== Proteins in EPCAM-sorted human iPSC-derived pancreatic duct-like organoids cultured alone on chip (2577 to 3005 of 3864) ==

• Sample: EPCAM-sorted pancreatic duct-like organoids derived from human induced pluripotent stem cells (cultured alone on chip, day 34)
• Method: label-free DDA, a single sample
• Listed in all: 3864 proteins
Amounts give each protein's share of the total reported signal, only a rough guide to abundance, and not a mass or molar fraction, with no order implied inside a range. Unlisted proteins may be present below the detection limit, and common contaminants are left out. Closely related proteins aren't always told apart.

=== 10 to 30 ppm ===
Gene,Accession
AAAS,Q9NRG9
ABI1,Q8IZP0
ABR,Q12979
ADI1,Q9BV57
AGTRAP,Q6RW13
ARFIP2,P53365
ARG2,P78540
ARHGAP29,Q52LW3
ARID1A,O14497
ARMC1,Q9NVT9
ARMC10,Q8N2F6
ASCC3,Q8N3C0
ASF1A,Q9Y294
ASPH,Q12797
ATP2A3,Q93084
ATPAF2,Q8N5M1
AUP1,Q9Y679
BAZ1B,Q9UIG0
BCLAF1,Q9NYF8
BET1,O15155
BLOC1S2,Q6QNY1
BOP1,Q14137
BRIX1,Q8TDN6
BRK1,Q8WUW1
C11orf68,Q9H3H3
C12orf57,Q99622
C2orf72,A6NCS6
CBFB,Q13951
CCDC43,Q96MW1
CCDC51,Q96ER9
CD70,P32970
CDC23,Q9UJX2
CDC5L,Q99459
CDK11B,P21127
CDK5RAP2,Q96SN8
CELF1,Q92879
CES2,O00748
CHID1,Q9BWS9
CHUK,O15111
CLCC1,Q96S66
CLUH,O75153
CMAS,Q8NFW8
CMBL,Q96DG6
CNBP,P62633
COG2,Q14746
COG3,Q96JB2
COMMD10,Q9Y6G5
COX7A2L,O14548
CPNE2,Q96FN4
CPSF1,Q10570
CPSF3,Q9UKF6
CPVL,Q9H3G5
CSNK1A1,P48729
CSNK1D,P48730
CSTF1,Q05048
CSTF2T,Q9H0L4
CTR9,Q6PD62
CWF19L1,Q69YN2
CYP1A1,P04798
DCK,P27707
DCPS,Q96C86
DDX47,Q9H0S4
DENR,O43583
DHX36,Q9H2U1
DHX38,Q92620
DIAPH2,O60879
DICER1,Q9UPY3
DLG1,Q12959
DLGAP4,Q9Y2H0
DMAC2L,Q99766
DNAJC8,O75937
DOCK7,Q96N67
DPH5,Q9H2P9
DRAP1,Q14919
EDC3,Q96F86
EIF4B,P23588
EIF4E2,O60573
EIF4G3,O43432
EIPR1,Q53HC9
EMC2,Q15006
EMC4,Q5J8M3
EPB41L1,Q9H4G0
EXOC2,Q96KP1
EXOSC2,Q13868
EXOSC4,Q9NPD3
EXOSC6,Q5RKV6
EXOSC9,Q06265
FAM50A,Q14320
FBXO22,Q8NEZ5
FDXR,P22570
FMR1,Q06787
FNDC3B,Q53EP0
FUT8,Q9BYC5
GALK2,Q01415
GCDH,Q92947
GGA2,Q9UJY4
GHITM,Q9H3K2
GID8,Q9NWU2
GINS1,Q14691
GPN1,Q9HCN4
GPX1,P07203
GRPEL1,Q9HAV7
GTPBP1,O00178
HAL,P42357
HDAC1,Q13547
HECTD3,Q5T447
HELZ2,Q9BYK8
HMGN1,P05114
HNRNPLL,Q8WVV9
HSPA13,P48723
HTRA2,O43464
HYPK,Q9NX55
IBA57,Q5T440
IFT25,Q9Y547
ILK,Q13418
IMPA2,O14732
INTS7,Q9NVH2
JMJD6,Q6NYC1
KDELR2,P33947
KDM3B,Q7LBC6
KIAA0319L,Q8IZA0
KIF15,Q9NS87
KRR1,Q13601
LACTB,P83111
LAGE3,Q14657
LAMTOR2,Q9Y2Q5
LMF2,Q9BU23
LRRC57,Q8N9N7
MACROH2A2,Q9P0M6
MAOB,P27338
MAP2,P11137
MAP3K20,Q9NYL2
MAPK9,P45984
MECR,Q9BV79
MESD,Q14696
MEST,Q5EB52
MFF,Q9GZY8
MIA2,Q96PC5
MIX23,Q4VC31
MMGT1,Q8N4V1
MMP24OS,A0A0U1RRL7
MOB4,Q9Y3A3
MRPL20,Q9BYC9
MRPL23,Q16540
MRPS28,Q9Y2Q9
MRPS34,P82930
MRTO4,Q9UKD2
MSMO1,Q15800
MT-CO1,P00395
MT-ND4,P03905
MTREX,P42285
MYEF2,Q9P2K5
MYO1E,Q12965
NAA50,Q9GZZ1
NBAS,A2RRP1
NCAPH,Q15003
NCCRP1,Q6ZVX7
NCDN,Q9UBB6
NCOA5,Q9HCD5
NDRG3,Q9UGV2
NDUFA12,Q9UI09
NDUFA6,P56556
NDUFB1,O75438
NEDD8,Q15843
NEK7,Q8TDX7
NELFCD,Q8IXH7
NHEJ1,Q9H9Q4
NIBAN1,Q9BZQ8
NIP7,Q9Y221
NOL11,Q9H8H0
NTMT1,Q9BV86
NUP188,Q5SRE5
NUP35,Q8NFH5
NUP43,Q8NFH3
NUP62,P37198
OGFR,Q9NZT2
OTULIN,Q96BN8
P3H3,Q8IVL6
P3H4,Q92791
PAK1,Q13153
PCID2,Q5JVF3
PCNT,O95613
PDE12,Q6L8Q7
PDE3A,Q14432
PDGFRB,P09619
PDS5B,Q9NTI5
PEG10,Q86TG7
PEX11B,O96011
PEX19,P40855
PFDN6,O15212
PGPEP1,Q9NXJ5
PHAX,Q9H814
PIGK,Q92643
PIGT,Q969N2
PIGU,Q9H490
PIN1,Q13526
PIP4P1,Q86T03
PLA2G12B,Q9BX93
PLD1,Q13393
PNKP,Q96T60
PNPLA6,Q8IY17
PNPO,Q9NVS9
POLDIP2,Q9Y2S7
POLR1C,O15160
PPIF,P30405
PPIL4,Q8WUA2
PPM1F,P49593
PPOX,P50336
PPP1R12A,O14974
PREB,Q9HCU5
PRKAA1,Q13131
PRKCA,P17252
PRKCI,P41743
PROM1,O43490
PRPF4,O43172
PRPS2,P11908
PRPSAP1,Q14558
PRSS8,Q16651
PSMB9,P28065
PUM3,Q15397
PURA,Q00577
QRICH1,Q2TAL8
RAB23,Q9ULC3
RAB2B,Q8WUD1
RAB6B,Q9NRW1
RBKS,Q9H477
RBM25,P49756
RBM47,A0AV96
RETSAT,Q6NUM9
RHOT1,Q8IXI2
RNF170,Q96K19
RPAP1,Q9BWH6
RPS27A,P62979
RRAGC,Q9HB90
RRAS2,P62070
RRM2,P31350
RRM2B,Q7LG56
RSF1,Q96T23
RSU1,Q15404
SAFB,Q15424
SARG,Q9BW04
SCD5,Q86SK9
SCLY,Q96I15
SDC1,P18827
SDC4,P31431
SEC14L2,O76054
SEC16A,O15027
SEC62,Q99442
SF1,Q15637
SF3A2,Q15428
SF3B6,Q9Y3B4
SH2D4A,Q9H788
SH3BGRL,O75368
SH3BGRL3,Q9H299
SLC12A4,Q9UP95
SLC12A9,Q9BXP2
SLC29A2,Q14542
SLC30A1,Q9Y6M5
SLC30A7,Q8NEW0
SLC37A4,O43826
SLC38A2,Q96QD8
SLC39A5,Q6ZMH5
SLC4A1AP,Q9BWU0
SMAD2,Q15796
SMAP1,Q8IYB5
SMU1,Q2TAY7
SNAP23,O00161
SNTB2,Q13425
SPC24,Q8NBT2
SPINT2,O43291
SPTLC2,O15270
SRP9,P49458
STAT2,P52630
STAU2,Q9NUL3
STK24,Q9Y6E0
STK4,Q13043
STRN3,Q13033
STX16,O14662
STX5,Q13190
SUB1,P53999
SUN2,Q9UH99
TAX1BP3,O14907
TBC1D13,Q9NVG8
TBRG4,Q969Z0
TDP2,O95551
THOC2,Q8NI27
THY1,P04216
TK1,P04183
TMEM126A,Q9H061
TMEM214,Q6NUQ4
TMUB1,Q9BVT8
TOM1,O60784
TOM1L2,Q6ZVM7
TOMM20,Q15388
TOP3A,Q13472
TP53,P04637
TPBG,Q13641
TRA2A,Q13595
TRAF2,Q12933
TRAPPC4,Q9Y296
TRIP13,Q15645
TSR1,Q2NL82
TTPAL,Q9BTX7
TUBGCP2,Q9BSJ2
TUFT1,Q9NNX1
TXLNA,P40222
TYMS,P04818
U2SURP,O15042
UBASH3B,Q8TF42
UBE2O,Q9C0C9
UBL7,Q96S82
UEVLD,Q8IX04
UGT1A1,P22309
UGT2B17,O75795
UQCR10,Q9UDW1
UTP15,Q8TED0
VPS18,Q9P253
VPS51,Q9UID3
VWA5A,O00534
WDHD1,O75717
WDR45B,Q5MNZ6
WDR6,Q9NNW5
WDR74,Q6RFH5
WLS,Q5T9L3
YARS2,Q9Y2Z4
YBX3,P16989
YES1,P07947
YIPF6,Q96EC8
YY1,P25490
ZFR,Q96KR1
ZFYVE1,Q9HBF4

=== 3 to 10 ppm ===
Symbol,Accession
ALG1,Q9BT22
ALG2,Q9H553
ANAPC7,Q9UJX3
ANKRD28,O15084
APP,P05067
ARHGAP35,Q9NRY4
B4GALT4,O60513
BCAR3,O75815
CBX3,Q13185
CLN6,Q9NWW5
COL12A1,Q99715
CUL7,Q14999
CZIB,Q9NWV4
DCP1A,Q9NPI6
DHRS7B,Q6IAN0
DHX16,O60231
DNAJC9,Q8WXX5
DOHH,Q9BU89
DTD1,Q8TEA8
DUT,P33316
EIF2AK2,P19525
EIF2B4,Q9UI10
EMG1,Q92979
ESRP2,Q9H6T0
EXOC4,Q96A65
EXOC5,O00471
F3,P13726
FAM8A1,Q9UBU6
FREM2,Q5SZK8
GABPA,Q06546
GET4,Q7L5D6
GNG10,P50151
HIP1R,O75146
HOMER3,Q9NSC5
HSF1,Q00613
IKBKB,O14920
IMPDH1,P20839
IPO8,O15397
ITGB5,P18084
KCT2,Q8NC54
KIAA2013,Q8IYS2
LSAMP,Q13449
LUC7L2,Q9Y383
MAP1S,Q66K74
MAP2K3,P46734
METTL26,Q96S19
MICOS13,Q5XKP0
MRPL17,Q9NRX2
MRPL38,Q96DV4
MRPS23,Q9Y3D9
NAA15,Q9BXJ9
NDUFA10,O95299
NDUFS7,O75251
NOL9,Q5SY16
NT5DC2,Q9H857
NUBP1,P53384
OGFOD1,Q8N543
PCYOX1L,Q8NBM8
PES1,O00541
PRMT3,O60678
PSEN1,P49768
PSIP1,O75475
PTGR2,Q8N8N7
PYM1,Q9BRP8
RAI14,Q9P0K7
RANBP6,O60518
RBM3,P98179
RPS28,P62857
RRAS,P10301
SCYL1,Q96KG9
SERINC1,Q9NRX5
SERPINB5,P36952
SHTN1,A0MZ66
SLC25A12,O75746
SNRPC,P09234
SNRPF,P62306
SNX8,Q9Y5X2
SOAT1,P35610
SPECC1L,Q69YQ0
SRSF5,Q13243
STAMBP,O95630
STK26,Q9P289
STXBP3,O00186
TBL3,Q12788
TIMELESS,Q9UNS1
TNFAIP8,O95379
TNIK,Q9UKE5
TP53RK,Q96S44
TRMT61A,Q96FX7
TUBA3D,P0DPH8
UBE2H,P62256
UBXN4,Q92575
UTP20,O75691
YIF1B,Q5BJH7
ZC3HC1,Q86WB0
ZG16B,Q96DA0
ZNF326,Q5BKZ1
ZRANB2,O95218